Kelch repeat and BTB domain-containing protein 11 (KBTBD11) in Homo sapiens [O94819] (entries 1 to 162 of 324)

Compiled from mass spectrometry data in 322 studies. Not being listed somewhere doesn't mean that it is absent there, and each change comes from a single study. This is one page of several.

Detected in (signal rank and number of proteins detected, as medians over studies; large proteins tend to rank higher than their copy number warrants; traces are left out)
* perirhinal cortex [#140 of 4900 (1 study)]
* CA1 region of hippocampus [#160 of 5300 (1 study)]
* pancreatic stroma [#170 of 5300 (1 study)]
* entorhinal cortex [#170 of 4800 (1 study)]
* olfactory bulb [#160 of 3000 (2 studies, 90 to 240)]
* premotor cortex [#250 of 3700 (1 study)]
* brainstem [#280 of 4000 (1 study)]
* LP-1 cells [#430 of 8100 (1 study)]
* brain [#370 of 4700 (5 studies, 240 to 660)]
* temporal cortex [#400 of 4800 (2 studies, 300 to 490)]
* dentate gyrus [#410 of 4900 (1 study)]
* cerebral cortex [#410 of 4600 (6 studies, 170 to 860)]
* middle temporal gyrus [#360 of 3200 (1 study)]
* hippocampus [#420 of 4100 (4 studies, 180 to 970)]
* motor cortex [#370 of 3000 (1 study)]
* sensorimotor cortex [#390 of 3200 (1 study)]
* cortical plate [#360 of 2600 (1 study)]
* frontal cortex [#450 of 3500 (6 studies, 280 to 1100)]
* temporal lobe [#480 of 3800 (1 study)]
* prefrontal cortex [#360 of 1600 (3 studies, 310 to 580)]
* hippocampal graft (Homo sapiens with Mus musculus) [#800 of 7600 (1 study)]
* UMRC-2 cells [#450 of 2400 (1 study)]
* substantia nigra [#560 of 3200 (4 studies, 340 to 650)]
* white matter [#510 of 2600 (5 studies, 410 to 670)]
* LS174T cells [#840 of 6000 (1 study)]
* Purkinje cells [#640 of 3400 (1 study)]
* parietal cortex [#680 of 3700 (1 study)]
* amygdala [#470 of 1700 (1 study)]
* occipital cortex [#760 of 3800 (1 study)]
* medulloblastoma tumor [#1100 of 8300 (1 study)]
* brain parenchyma [#300 of 570 (1 study)]
* medulla oblongata [#700 of 2900 (1 study)]
* cerebellum [#800 of 3700 (5 studies, 270 to 1200)]
* OPM-2 cells [#1200 of 8100 (1 study)]
* subplate [#410 of 830 (1 study)]
* kidney tubules [#1000 of 5000 (1 study)]
* glioblastoma [#1000 of 4300 (2 studies, 980 to 1100)]
* cerebellar cortex [#450 of 790 (1 study)]
* spinal cord [#460 of 820 (1 study)]
* cerebellar white matter [#480 of 890 (1 study)]
* brain organoids (Homo sapiens with Oropouche virus) [#1200 of 5200 (1 study)]
* exocrine pancreas parenchyma [#1300 of 5900 (1 study)]
* U1 cells (Homo sapiens with Human immunodeficiency virus 1) [#1400 of 6400 (1 study)]
* striatum [#500 of 840 (1 study)]
* kidney tubulointerstitium [#1400 of 6800 (1 study)]
* medulloblastoma [#1500 of 7700 (2 studies, 1100 to 2000)]
* glioblastoma tumor [#990 of 3100 (1 study)]
* meninges [#940 of 2800 (2 studies, 830 to 1100)]
* iPSC-derived dopaminergic neurons [#1700 of 8800 (1 study)]
* left ventricle myocardium [#990 of 2800 (1 study)]
* ventricular zone [#950 of 2600 (1 study)]
* kidney [#1200 of 4200 (4 studies, 1100 to 1800)]
* kidney cortex [#1400 of 4600 (2 studies, 1300 to 1400)]
* neurons [#1500 of 5800 (1 study)]
* cortical organoids [#1400 of 4900 (4 studies, 740 to 1800)]
* iPSC-derived neurons [#1700 of 6900 (3 studies, 1300 to 2600)]
* blood neutrophils [#1300 of 3800 (9 studies, middle half 1200 to 1800)]
* midbrain organoids [#1400 of 4400 (2 studies, 680 to 2200)]
* high-grade glioma [#1300 of 3500 (2 studies, 1200 to 1500)]
* iPSC-derived midbrain dopaminergic neurons [#1900 of 6800 (2 studies, 1700 to 2100)]
* induced neurons [#1800 of 5900 (5 studies, 1200 to 3500)]
* double-positive cells [#1700 of 5800 (1 study)]
* pelvis bone marrow [#1800 of 5500 (1 study)]
* intestine [#1200 of 2600 (1 study)]
* ARPE-19 cells [#2200 of 8300 (1 study)]
* sputum [#1300 of 2600 (1 study)]
* pancreas [#2000 of 6200 (3 studies, 1400 to 2300)]
* liver sinusoidal endothelial cells [#2200 of 6800 (1 study)]
* iPSC-derived neural cells [#2400 of 8300 (1 study)]
* iPSC-derived podocytes [#1500 of 3400 (1 study)]
* OCI-AML5 cells [#2100 of 5900 (1 study)]
* cerebral organoids [#2200 of 6500 (6 studies, 680 to 2500)]
* cardiac organoids [#2200 of 6600 (1 study)]
* U937 cells [#2100 of 5800 (5 studies, 1100 to 3800)]
* glomerulus [#1200 of 1900 (3 studies, 740 to 1600)]
* colon goblet cells [#2300 of 6800 (1 study)]
* patient-derived tumoroids [#2300 of 6600 (1 study)]
* iPSC-derived cortical neurons [#2100 of 5500 (2 studies, 990 to 3200)]
* trigeminal ganglion [#1400 of 2300 (1 study)]
* adrenal gland [#2500 of 6900 (2 studies, 2100 to 2800)]
* neutrophils [#1600 of 3100 (4 studies, 1300 to 1900)]
* pelvis [#2200 of 5400 (1 study)]
* exocrine pancreas [#2300 of 5800 (2 studies, 2100 to 2500)]
* skull [#2200 of 5100 (1 study)]
* MV4-11 cells [#2500 of 6700 (5 studies, 1700 to 4000)]
* Caco-2 cells [#2400 of 6000 (2 studies, 1200 to 3600)]
* monocytes [#1800 of 3400 (2 studies, 1800 to 1900)]
* AsPC-1 cells [#2300 of 5300 (2 studies, 2000 to 2700)]
* naive T cells [#2400 of 5400 (1 study)]
* esophagus [#2200 of 4600 (2 studies, 540 to 3900)]
* induced hepatocytes [#2500 of 5900 (1 study)]
* differentiated neural progenitor cells [#2600 of 5900 (1 study)]
* brainstem organoids [#1800 of 3000 (1 study)]
* CD34+ hematopoietic stem/progenitor cells [#2800 of 7000 (1 study)]
* intestinal organoid monolayers (Homo sapiens with microbial community) [#2700 of 6300 (1 study)]
* kidney organoids [#2100 of 3800 (2 studies, 2000 to 2200)]
* LS180 cells [#3600 of 11000 (1 study)]
* neural progenitor cells [#2800 of 6500 (2 studies, 2300 to 3200)]
* colorectal adenoma [#2500 of 5200 (2 studies, 2400 to 2500)]
* skull bone marrow [#2300 of 4300 (1 study)]
* KCNR cells [#3200 of 8700 (1 study)]
* SW1463 cells [#3300 of 8600 (1 study)]
* vertebra [#2700 of 5700 (1 study)]
* vertebra bone marrow [#2600 of 5400 (1 study)]
* low-density neutrophils [#2000 of 3200 (1 study)]
* transplanted colon organoids [#2500 of 4700 (1 study)]
* lung [#3400 of 8800 (3 studies, 3000 to 4700)]
* monocytes (Homo sapiens with Zika virus) [#1900 of 2800 (1 study)]
* THP-1 cells [#2800 of 6100 (10 studies, middle half 2200 to 2900)]
* MOLM-13 cells [#2800 of 5800 (3 studies, 1100 to 4000)]
* pancreatic islets [#2900 of 5800 (2 studies, 1500 to 4200)]
* choroid plexus organoids [#3000 of 6300 (1 study)]
* AML blasts [#2800 of 5800 (2 studies, 2600 to 3100)]
* frontal lobe [#2000 of 3000 (1 study)]
* iPSC-derived neuronal cells [#3300 of 7600 (1 study)]
* Flp-In T-REx 293 cells [#3500 of 8300 (1 study)]
* Kasumi-1 cells [#3000 of 5900 (1 study)]
* KM12C cells [#3200 of 6800 (1 study)]
* mobilized peripheral blood CD34+ cells [#3600 of 8300 (1 study)]
* VCaP cells [#3300 of 7100 (1 study)]
* temporal artery [#2600 of 4200 (1 study)]
* KBM-7 cells [#3500 of 7500 (1 study)]
* dermal microvascular endothelial cells [#3200 of 6500 (1 study)]
* 1321N1 cells [#4200 of 11000 (1 study)]
* EOL-1 cells [#3100 of 5900 (1 study)]
* Jurkat cells [#3400 of 6800 (7 studies, 2100 to 5000)]
* SK-N-BE(2) cells [#3300 of 6600 (2 studies, 3100 to 3500)]
* HL-60 cells [#3100 of 5700 (3 studies, 3000 to 3900)]
* colon [#2800 of 4600 (4 studies, 1500 to 3400)]
* 22Rv1 cells [#3300 of 6300 (2 studies, 2800 to 3700)]
* rectal cancer [#2600 of 4000 (1 study)]
* enteroids [#3300 of 6300 (1 study)]
* colon mucosa [#2800 of 4600 (2 studies, 2700 to 2900)]
* memory T cells [#3100 of 5500 (1 study)]
* OCI-AML2 cells [#3000 of 5200 (2 studies, 2600 to 3400)]
* MOLT-4 cells [#3100 of 5600 (2 studies, 2400 to 3800)]
* SIG-M5 cells [#3200 of 5800 (1 study)]
* telencephalic organoids [#3200 of 5900 (1 study)]
* pluripotent stem cell-derived neurons [#2700 of 4100 (1 study)]
* PLB-985 cells [#3200 of 5900 (1 study)]
* NALM-6 cells [#3800 of 8100 (1 study)]
* leukemic stem/progenitor cells [#3800 of 7800 (1 study)]
* SH-SY5Y cells [#3700 of 7500 (10 studies, middle half 3100 to 4600)]
* MAST109 cells [#4000 of 8700 (1 study)]
* hepatocytes [#2900 of 4500 (3 studies, 2200 to 3600)]
* THP-1 cells (Homo sapiens with Semliki Forest virus) [#3000 of 4900 (1 study)]
* intestinal epithelial cell monolayers [#3200 of 5500 (1 study)]
* SK-OV-3 cells [#3000 of 4800 (1 study)]
* iPSC-derived retinal pigment epithelium [#3800 of 7600 (1 study)]
* renal proximal tubular epithelial cells (Homo sapiens with BK polyomavirus) [#3800 of 7500 (1 study)]
* renal proximal tubular epithelial cells [#3800 of 7500 (1 study)]
* peripheral blood AML blasts [#3300 of 5500 (1 study)]
* neural stem cells [#4100 of 8400 (2 studies, 4000 to 4200)]
* pancreatic tumor [#4100 of 8200 (2 studies, 3700 to 4400)]
* craniopharyngioma [#3300 of 5300 (1 study)]
* colon organoids [#3900 of 7500 (1 study)]
* breast [#3800 of 7300 (1 study)]
* LPS141 cells [#3700 of 6600 (1 study)]
* peripheral blood mononuclear cells [#3600 of 6300 (3 studies, 3500 to 4200)]
* ML-2 cells [#3500 of 5800 (1 study)]
* HEK293 cells [#4200 of 8200 (9 studies, middle half 3400 to 4500)]
* lung microvascular endothelial cells [#3100 of 4600 (1 study)]